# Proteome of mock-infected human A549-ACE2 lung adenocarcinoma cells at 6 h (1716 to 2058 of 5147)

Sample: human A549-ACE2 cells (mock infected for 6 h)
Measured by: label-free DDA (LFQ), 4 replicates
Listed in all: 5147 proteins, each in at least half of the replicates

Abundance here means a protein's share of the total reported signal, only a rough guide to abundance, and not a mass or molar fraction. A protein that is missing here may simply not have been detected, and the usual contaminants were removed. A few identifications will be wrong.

CLPX, ATP-dependent clpX-like chaperone, mitochondrial — 56 ppm
USP24, Ubiquitin carboxyl-terminal hydrolase 24 — 56 ppm
MRPL39, Large ribosomal subunit protein mL39 — 55 ppm
ALCAM, CD166 antigen — 55 ppm
ANKFY1, Rabankyrin-5 — 55 ppm
GORASP2, Golgi reassembly-stacking protein 2 — 55 ppm
TMX2, Thioredoxin-related transmembrane protein 2 — 55 ppm
PHF5A, PHD finger-like domain-containing protein 5A — 55 ppm
CIAO1, Probable cytosolic iron-sulfur protein assembly protein CIAO1 — 55 ppm
TPX2, Targeting protein for Xklp2 — 55 ppm
NUP88, Nuclear pore complex protein Nup88 — 55 ppm
RFC5, Replication factor C subunit 5 — 55 ppm
TBC1D4, TBC1 domain family member 4 — 55 ppm
DCAF7, DDB1- and CUL4-associated factor 7 — 55 ppm
PRIM1, DNA primase small subunit — 55 ppm
NCLN, BOS complex subunit NCLN — 55 ppm
PLS1, Plastin-1 — 55 ppm
TST, Thiosulfate sulfurtransferase — 55 ppm
HIBCH, 3-hydroxyisobutyryl-CoA hydrolase, mitochondrial — 55 ppm
LARP4B, La-related protein 4B — 55 ppm
STRBP, Spermatid perinuclear RNA-binding protein — 54 ppm
ZYX, Zyxin — 54 ppm
SNAP29, Synaptosomal-associated protein 29 — 54 ppm
NIT2, Omega-amidase NIT2 — 54 ppm
NOP16, Nucleolar protein 16 — 54 ppm
HMOX1, Heme oxygenase 1 — 54 ppm
PMVK, Phosphomevalonate kinase — 54 ppm
YARS2, Tyrosine--tRNA ligase, mitochondrial — 54 ppm
MRPL19, Large ribosomal subunit protein bL19m — 54 ppm
PRPSAP1, Phosphoribosyl pyrophosphate synthase-associated protein 1 — 54 ppm
RAB35, Ras-related protein Rab-35 — 54 ppm
COX6B1, Cytochrome c oxidase subunit 6B1 — 54 ppm
NHP2, H/ACA ribonucleoprotein complex subunit 2 — 54 ppm
TBCD, Tubulin-specific chaperone D — 54 ppm
NLN, Neurolysin, mitochondrial — 54 ppm
CLPP, ATP-dependent Clp protease proteolytic subunit, mitochondrial — 54 ppm
PPP2R1B, Serine/threonine-protein phosphatase 2A 65 kDa regulatory subunit A beta isoform — 54 ppm
CELF1, CUGBP Elav-like family member 1 — 53 ppm
WDR44, WD repeat-containing protein 44 — 53 ppm
DHX16, Pre-mRNA-splicing factor ATP-dependent RNA helicase DHX16 — 53 ppm
VTA1, Vacuolar protein sorting-associated protein VTA1 homolog — 53 ppm
NDUFB10, NADH dehydrogenase [ubiquinone] 1 beta subcomplex subunit 10 — 53 ppm
BRD4, Bromodomain-containing protein 4 — 53 ppm
DOCK7, Dedicator of cytokinesis protein 7 — 53 ppm
OSBP, Oxysterol-binding protein 1 — 53 ppm
CLPTM1, Putative lipid scramblase CLPTM1 — 53 ppm
STX5, Syntaxin-5 — 53 ppm
COX6A1, Cytochrome c oxidase subunit 6A1, mitochondrial — 53 ppm
TEX10, Testis-expressed protein 10 — 53 ppm
ATAD1, Outer mitochondrial transmembrane helix translocase — 53 ppm
BAG3, BAG family molecular chaperone regulator 3 — 53 ppm
THUMPD1, THUMP domain-containing protein 1 — 53 ppm
TELO2, Telomere length regulation protein TEL2 homolog — 53 ppm
URB1, Nucleolar pre-ribosomal-associated protein 1 — 53 ppm
PPAN, Suppressor of SWI4 1 homolog — 53 ppm
SCRN1, Secernin-1 — 52 ppm
FIS1, Mitochondrial fission 1 protein — 52 ppm
CHMP4A, Charged multivesicular body protein 4a — 52 ppm
EIF2B3, Translation initiation factor eIF2B subunit gamma — 52 ppm
LSM2, U6 snRNA-associated Sm-like protein LSm2 — 52 ppm
LUC7L, Putative RNA-binding protein Luc7-like 1 — 52 ppm
FAF1, FAS-associated factor 1 — 52 ppm
NDUFV1, NADH dehydrogenase [ubiquinone] flavoprotein 1, mitochondrial — 52 ppm
NIFK, MKI67 FHA domain-interacting nucleolar phosphoprotein — 52 ppm
TPP2, Tripeptidyl-peptidase 2 — 52 ppm
SPR, Sepiapterin reductase — 52 ppm
SLC4A1AP, Kanadaptin — 52 ppm
RDH11, Retinol dehydrogenase 11 — 52 ppm
PDCL3, Phosducin-like protein 3 — 52 ppm
USP15, Ubiquitin carboxyl-terminal hydrolase 15 — 52 ppm
WBP2, WW domain-binding protein 2 — 52 ppm
P3H1, Prolyl 3-hydroxylase 1 — 52 ppm
NXF1, Nuclear RNA export factor 1 — 52 ppm
FAM162A, Protein FAM162A — 52 ppm
TMED4, Transmembrane emp24 domain-containing protein 4 — 51 ppm
SLC25A24, Mitochondrial adenyl nucleotide antiporter SLC25A24 — 51 ppm
XPO7, Exportin-7 — 51 ppm
CD99, CD99 antigen — 51 ppm
TUBGCP2, Gamma-tubulin complex component 2 — 51 ppm
PRRC2A, Protein PRRC2A — 51 ppm
PALS2, Protein PALS2 — 51 ppm
ZWINT, Outer kinetochore KNL1 complex subunit ZWINT — 51 ppm
NOL11, Nucleolar protein 11 — 51 ppm
ADD1, Alpha-adducin — 51 ppm
TARS2, Threonine--tRNA ligase, mitochondrial — 51 ppm
CSNK1A1, Casein kinase I isoform alpha — 51 ppm
ARPC1B, Actin-related protein 2/3 complex subunit 1B — 51 ppm
PPP3CA, Protein phosphatase 3 catalytic subunit alpha — 51 ppm
ARFIP2, Arfaptin-2 — 51 ppm
LTV1, Protein LTV1 homolog — 51 ppm
AGR2, Anterior gradient protein 2 homolog — 51 ppm
RBM34, RNA-binding protein 34 — 51 ppm
UFC1, Ubiquitin-fold modifier-conjugating enzyme 1 — 51 ppm
TMEM109, Voltage-gated monoatomic cation channel TMEM109 — 51 ppm
ATP6V1H, V-type proton ATPase subunit H — 51 ppm
HEBP2, Heme-binding protein 2 — 51 ppm
PSMD9, 26S proteasome non-ATPase regulatory subunit 9 — 51 ppm
SMAD5, Mothers against decapentaplegic homolog 5 — 50 ppm
PBK, Lymphokine-activated killer T-cell-originated protein kinase — 50 ppm
ACAD9, Complex I assembly factor ACAD9, mitochondrial — 50 ppm
PPP4R2, Serine/threonine-protein phosphatase 4 regulatory subunit 2 — 50 ppm
TXN2, Thioredoxin, mitochondrial — 50 ppm
GALNT2, Polypeptide N-acetylgalactosaminyltransferase 2 — 50 ppm
TGM2, Protein-glutamine gamma-glutamyltransferase 2 — 50 ppm
DCTN3, Dynactin subunit 3 — 50 ppm
EXOSC6, Exosome complex component MTR3 — 50 ppm
MIX23, Protein MIX23 — 50 ppm
PAPOLA, Poly(A) polymerase alpha — 50 ppm
MBNL1, Muscleblind-like protein 1 — 50 ppm
ACADSB, Short/branched chain specific acyl-CoA dehydrogenase, mitochondrial — 50 ppm
CORO7, Coronin-7 — 50 ppm
ARL8B, ADP-ribosylation factor-like protein 8B — 50 ppm
WDR75, WD repeat-containing protein 75 — 50 ppm
NDUFA9, NADH dehydrogenase [ubiquinone] 1 alpha subcomplex subunit 9, mitochondrial — 50 ppm
CRNKL1, Crooked neck-like protein 1 — 50 ppm
MESD, LRP chaperone MESD — 50 ppm
NUP85, Nuclear pore complex protein Nup85 — 50 ppm
ATG3, Ubiquitin-like-conjugating enzyme ATG3 — 50 ppm
ARMC6, Armadillo repeat-containing protein 6 — 50 ppm
LIG1, DNA ligase 1 — 50 ppm
GLUL, Glutamine synthetase — 50 ppm
SLTM, SAFB-like transcription modulator — 50 ppm
MRPL53, Large ribosomal subunit protein mL53 — 50 ppm
MRPL11, Large ribosomal subunit protein uL11m — 50 ppm
LARS2, Leucine--tRNA ligase, mitochondrial — 49 ppm
SEC23B, Protein transport protein Sec23B — 49 ppm
COLGALT1, Procollagen galactosyltransferase 1 — 49 ppm
ASPH, Aspartyl/asparaginyl beta-hydroxylase — 49 ppm
NUFIP2, FMR1-interacting protein NUFIP2 — 49 ppm
SH3BGRL3, SH3 domain-binding glutamic acid-rich-like protein 3 — 49 ppm
SNX6, Sorting nexin-6 — 49 ppm
RAB3GAP1, Rab3 GTPase-activating protein catalytic subunit — 49 ppm
PPP1R10, Serine/threonine-protein phosphatase 1 regulatory subunit 10 — 49 ppm
CPSF1, Cleavage and polyadenylation specificity factor subunit 1 — 49 ppm
RRM2, Ribonucleoside-diphosphate reductase subunit M2 — 49 ppm
MRPS28, Small ribosomal subunit protein bS1m — 49 ppm
SPEN, Msx2-interacting protein — 49 ppm
NIBAN2, Protein Niban 2 — 49 ppm
HNRNPLL, Heterogeneous nuclear ribonucleoprotein L-like — 49 ppm
NGDN, Neuroguidin — 49 ppm
DNTTIP2, Deoxynucleotidyltransferase terminal-interacting protein 2 — 49 ppm
RNF114, E3 ubiquitin-protein ligase RNF114 — 49 ppm
UQCR10, Cytochrome b-c1 complex subunit 9 — 49 ppm
OGDH, 2-oxoglutarate dehydrogenase complex component E1 — 49 ppm
CIP2A, Protein CIP2A — 49 ppm
RUFY1, RUN and FYVE domain-containing protein 1 — 49 ppm
MEX3D, RNA-binding protein MEX3D — 49 ppm, detected in 3 of 4
FAM98A, Protein FAM98A — 49 ppm
MRPS2, Small ribosomal subunit protein uS2m — 49 ppm
NTMT1, N-terminal Xaa-Pro-Lys N-methyltransferase 1 — 49 ppm
RNF2, E3 ubiquitin-protein ligase RING2 — 49 ppm
MRPS25, Small ribosomal subunit protein mS25 — 49 ppm
HLTF, Helicase-like transcription factor — 49 ppm
NFS1, Cysteine desulfurase — 49 ppm
PNPO, Pyridoxine-5'-phosphate oxidase — 49 ppm
DCAF13, DDB1- and CUL4-associated factor 13 — 49 ppm
ARMT1, Damage-control phosphatase ARMT1 — 49 ppm
MRPL50, Large ribosomal subunit protein mL50 — 48 ppm
YTHDF3, YTH domain-containing family protein 3 — 48 ppm
LAMP1, Lysosome-associated membrane glycoprotein 1 — 48 ppm
GNB2, Guanine nucleotide-binding protein G(I)/G(S)/G(T) subunit beta-2 — 48 ppm
UBLCP1, Ubiquitin-like domain-containing CTD phosphatase 1 — 48 ppm
NDRG3, Protein NDRG3 — 48 ppm
EXOC7, Exocyst complex component 7 — 48 ppm
CZIB, CXXC motif containing zinc binding protein — 48 ppm
ACADVL, Very long-chain specific acyl-CoA dehydrogenase, mitochondrial — 48 ppm
WDR11, WD repeat-containing protein 11 — 48 ppm
GMFB, Glia maturation factor beta — 48 ppm
PGRMC2, Membrane-associated progesterone receptor component 2 — 48 ppm
MRPL44, Large ribosomal subunit protein mL44 — 48 ppm
PRMT3, Protein arginine N-methyltransferase 3 — 48 ppm
RRP7A, Ribosomal RNA-processing protein 7 homolog A — 48 ppm
RAB21, Ras-related protein Rab-21 — 48 ppm
CENPV, Centromere protein V — 48 ppm
CDK11B, Cyclin-dependent kinase 11B — 48 ppm
CISD2, CDGSH iron-sulfur domain-containing protein 2 — 48 ppm
RAB8A, Ras-related protein Rab-8A — 48 ppm
SYMPK, Symplekin — 47 ppm
AKR1A1, Aldo-keto reductase family 1 member A1 — 47 ppm
UFL1, E3 UFM1-protein ligase 1 — 47 ppm
UBA3, NEDD8-activating enzyme E1 catalytic subunit — 47 ppm
IKBIP, Inhibitor of nuclear factor kappa-B kinase-interacting protein — 47 ppm
SLC25A10, Mitochondrial dicarboxylate carrier — 47 ppm
MOGS, Mannosyl-oligosaccharide glucosidase — 47 ppm
KRI1, Protein KRI1 homolog — 47 ppm
MBD3, Methyl-CpG-binding domain protein 3 — 47 ppm
YME1L1, ATP-dependent zinc metalloprotease YME1L1 — 47 ppm
GNL3L, Guanine nucleotide-binding protein-like 3-like protein — 47 ppm
CLTB, Clathrin light chain B — 47 ppm
LRPAP1, Alpha-2-macroglobulin receptor-associated protein — 47 ppm
ATP6V1G1, V-type proton ATPase subunit G 1 — 47 ppm
AK4, Adenylate kinase 4, mitochondrial — 47 ppm
ZRANB2, Zinc finger Ran-binding domain-containing protein 2 — 46 ppm
ANAPC7, Anaphase-promoting complex subunit 7 — 46 ppm
RIOK1, Serine/threonine-protein kinase RIO1 — 46 ppm
GLRX5, Glutaredoxin-related protein 5, mitochondrial — 46 ppm
KCTD12, BTB/POZ domain-containing protein KCTD12 — 46 ppm
GPD2, Glycerol-3-phosphate dehydrogenase, mitochondrial — 46 ppm
CSTF1, Cleavage stimulation factor subunit 1 — 46 ppm
FKBP5, Peptidyl-prolyl cis-trans isomerase FKBP5 — 46 ppm
TRMT1L, tRNA (guanine(27)-N(2))-dimethyltransferase — 46 ppm
ANXA3, Annexin A3 — 46 ppm
AKAP8, A-kinase anchor protein 8 — 46 ppm
HSPA2, Heat shock-related 70 kDa protein 2 — 46 ppm
PPP2R5D, Serine/threonine-protein phosphatase 2A 56 kDa regulatory subunit delta isoform — 46 ppm
PYM1, Partner of Y14 and mago — 46 ppm
PPP4C, Serine/threonine-protein phosphatase 4 catalytic subunit — 46 ppm
GLMN, Glomulin — 46 ppm
GPKOW, G-patch domain and KOW motifs-containing protein — 46 ppm
PRKRA, Interferon-inducible double-stranded RNA-dependent protein kinase activator A — 46 ppm
ME2, NAD-dependent malic enzyme, mitochondrial — 46 ppm
LSM14A, Protein LSM14 homolog A — 46 ppm
TFIP11, Tuftelin-interacting protein 11 — 46 ppm
RAB3GAP2, Rab3 GTPase-activating protein non-catalytic subunit — 46 ppm
FKBP2, Peptidyl-prolyl cis-trans isomerase FKBP2 — 46 ppm
GGCT, Gamma-glutamylcyclotransferase — 46 ppm
IDH3G, Isocitrate dehydrogenase [NAD] subunit gamma, mitochondrial — 46 ppm
TLE3, Transducin-like enhancer protein 3 — 45 ppm
MTOR, Serine/threonine-protein kinase mTOR — 45 ppm
SERPINB1, Leukocyte elastase inhibitor — 45 ppm
HEATR3, HEAT repeat-containing protein 3 — 45 ppm
EPB41L3, Band 4.1-like protein 3 — 45 ppm
PDCD6, Programmed cell death protein 6 — 45 ppm
DCTN4, Dynactin subunit 4 — 45 ppm
ASCC3, Activating signal cointegrator 1 complex subunit 3 — 45 ppm
SDAD1, Protein SDA1 homolog — 45 ppm
RIOX2, Ribosomal oxygenase 2 — 45 ppm
WDR5, WD repeat-containing protein 5 — 45 ppm
GAA, Lysosomal alpha-glucosidase — 45 ppm
MRPL49, Large ribosomal subunit protein mL49 — 45 ppm
PPP3R1, Calcineurin subunit B type 1 — 45 ppm
ATP5MJ, ATP synthase F(0) complex subunit j, mitochondrial — 45 ppm
SNCA, Alpha-synuclein — 45 ppm
UQCRB, Cytochrome b-c1 complex subunit 7 — 45 ppm
MMUT, Methylmalonyl-CoA mutase, mitochondrial — 45 ppm
SMCHD1, Structural maintenance of chromosomes flexible hinge domain-containing protein 1 — 45 ppm
INTS3, Integrator complex subunit 3 — 45 ppm
NDUFA13, NADH dehydrogenase [ubiquinone] 1 alpha subcomplex subunit 13 — 45 ppm
CLIP1, CAP-Gly domain-containing linker protein 1 — 45 ppm
AQR, RNA helicase aquarius — 45 ppm
NIF3L1, NIF3-like protein 1 — 44 ppm
DHX38, Pre-mRNA-splicing factor ATP-dependent RNA helicase PRP16 — 44 ppm
SNX27, Sorting nexin-27 — 44 ppm
LARP4, La-related protein 4 — 44 ppm
CTBP1, C-terminal-binding protein 1 — 44 ppm
FAHD1, Oxaloacetate tautomerase FAHD1, mitochondrial — 44 ppm
FANCD2, Fanconi anemia group D2 protein — 44 ppm
DCPS, m7GpppX diphosphatase — 44 ppm
CROCC, Rootletin — 44 ppm, detected in 3 of 4
CPNE1, Copine-1 — 44 ppm
GSN, Gelsolin — 44 ppm
EMG1, Ribosomal RNA small subunit methyltransferase NEP1 — 44 ppm
QTRT2, Queuine tRNA-ribosyltransferase accessory subunit 2 — 44 ppm, detected in 3 of 4
LAS1L, Ribosomal biogenesis protein LAS1L — 44 ppm
TRIR, Telomerase RNA component interacting RNase — 44 ppm
NAA25, N-alpha-acetyltransferase 25, NatB auxiliary subunit — 44 ppm
NDUFV2, NADH dehydrogenase [ubiquinone] flavoprotein 2, mitochondrial — 44 ppm
DDAH1, N(G),N(G)-dimethylarginine dimethylaminohydrolase 1 — 44 ppm
PEF1, Peflin — 44 ppm
EXOSC3, Exosome complex component RRP40 — 44 ppm
AATF, Protein AATF — 44 ppm
RNASEH2B, Ribonuclease H2 subunit B — 44 ppm
INF2, Inverted formin-2 — 44 ppm
OGA, Protein O-GlcNAcase — 43 ppm
UFD1, Ubiquitin recognition factor in ER-associated degradation protein 1 — 43 ppm
MIPEP, Mitochondrial intermediate peptidase — 43 ppm
SAAL1, Protein SAAL1 — 43 ppm
NSA2, Ribosome biogenesis protein NSA2 homolog — 43 ppm
PTPN1, Tyrosine-protein phosphatase non-receptor type 1 — 43 ppm
ARHGAP1, Rho GTPase-activating protein 1 — 43 ppm
BAZ1A, Bromodomain adjacent to zinc finger domain protein 1A — 43 ppm
RPRD1A, Regulation of nuclear pre-mRNA domain-containing protein 1A — 43 ppm
PFDN4, Prefoldin subunit 4 — 43 ppm, detected in 3 of 4
TKFC, Triokinase/FMN cyclase — 43 ppm
GSTM2, Glutathione S-transferase Mu 2 — 43 ppm
SHTN1, Shootin-1 — 43 ppm
AKAP1, A-kinase anchor protein 1, mitochondrial — 43 ppm
MTX1, Metaxin-1 — 43 ppm
MFAP1, Microfibrillar-associated protein 1 — 43 ppm
CTSB, Cathepsin B — 43 ppm
UBR5, E3 ubiquitin-protein ligase UBR5 — 43 ppm
SCO1, Protein SCO1 homolog, mitochondrial — 43 ppm
SIN3A, Paired amphipathic helix protein Sin3a — 43 ppm
KLC2, Kinesin light chain 2 — 43 ppm
PICALM, Phosphatidylinositol-binding clathrin assembly protein — 43 ppm
DIMT1, Dimethyladenosine transferase — 43 ppm
IMP3, U3 small nucleolar ribonucleoprotein protein IMP3 — 43 ppm
SUPV3L1, ATP-dependent RNA helicase SUPV3L1, mitochondrial — 43 ppm
LRBA, Lipopolysaccharide-responsive and beige-like anchor protein — 43 ppm
FAHD2A/FAHD2B, Oxaloacetate tautomerase FAHD2A, mitochondrial — 43 ppm
SCYL1, N-terminal kinase-like protein — 43 ppm
PELO, Protein pelota homolog — 43 ppm
CTR9, RNA polymerase-associated protein CTR9 homolog — 42 ppm
H1-4, Histone H1.4 — 42 ppm
DYNC1LI2, Cytoplasmic dynein 1 light intermediate chain 2 — 42 ppm
DHCR7, 7-dehydrocholesterol reductase — 42 ppm
YKT6, Synaptobrevin homolog YKT6 — 42 ppm
PSMF1, Proteasome inhibitor PI31 subunit — 42 ppm
C9orf78, Splicing factor C9orf78 — 42 ppm
NMD3, 60S ribosomal export protein NMD3 — 42 ppm
NOL7, U3 small nucleolar RNA-associated protein NOL7 — 42 ppm
PLOD2, Procollagen-lysine,2-oxoglutarate 5-dioxygenase 2 — 42 ppm
NIPSNAP2, Protein NipSnap homolog 2 — 42 ppm
SEC16A, Protein transport protein Sec16A — 42 ppm
PRKAG1, 5'-AMP-activated protein kinase subunit gamma-1 — 42 ppm
AK6, Adenylate kinase isoenzyme 6 — 42 ppm
AHCTF1, Protein ELYS — 42 ppm
XAB2, Pre-mRNA-splicing factor SYF1 — 42 ppm
CIAO2B, Cytosolic iron-sulfur assembly component 2B — 42 ppm
IPO8, Importin-8 — 42 ppm
GTF2F1, General transcription factor IIF subunit 1 — 41 ppm
PTRH2, Peptidyl-tRNA hydrolase 2, mitochondrial — 41 ppm
HIBADH, 3-hydroxyisobutyrate dehydrogenase, mitochondrial — 41 ppm
ILK, Scaffold protein ILK — 41 ppm
MYH14, Myosin-14 — 41 ppm
GINS3, DNA replication complex GINS protein PSF3 — 41 ppm
NOL9, Polynucleotide 5'-hydroxyl-kinase NOL9 — 41 ppm
DDX52, Probable ATP-dependent RNA helicase DDX52 — 41 ppm
ADNP, Activity-dependent neuroprotector homeobox protein — 41 ppm
PMM2, Phosphomannomutase 2 — 41 ppm
GNPNAT1, Glucosamine 6-phosphate N-acetyltransferase — 41 ppm
PPIE, Peptidyl-prolyl cis-trans isomerase E — 41 ppm
PLCG1, 1-phosphatidylinositol 4,5-bisphosphate phosphodiesterase gamma-1 — 41 ppm
MRPL13, Large ribosomal subunit protein uL13m — 41 ppm
DAD1, Dolichyl-diphosphooligosaccharide--protein glycosyltransferase subunit DAD1 — 41 ppm
JUP, Junction plakoglobin — 41 ppm
ESF1, ESF1 homolog — 41 ppm
WDR82, WD repeat-containing protein 82 — 41 ppm
EIF2D, Eukaryotic translation initiation factor 2D — 41 ppm
TMED5, Transmembrane emp24 domain-containing protein 5 — 41 ppm
RBBP6, E3 ubiquitin-protein ligase RBBP6 — 41 ppm
FLOT2, Flotillin-2 — 41 ppm
CAVIN1, Caveolae-associated protein 1 — 41 ppm
COASY, Bifunctional coenzyme A synthase — 41 ppm
HEXIM1, Protein HEXIM1 — 41 ppm
ACOT2, Acyl-coenzyme A thioesterase 2, mitochondrial — 41 ppm
GIPC1, PDZ domain-containing protein GIPC1 — 41 ppm
MOV10, Helicase MOV-10 — 40 ppm
TIMM9, Mitochondrial import inner membrane translocase subunit Tim9 — 40 ppm
CD81, CD81 antigen — 40 ppm
STAT3, Signal transducer and activator of transcription 3 — 40 ppm
MRPL15, Large ribosomal subunit protein uL15m — 40 ppm
NOL6, Nucleolar protein 6 — 40 ppm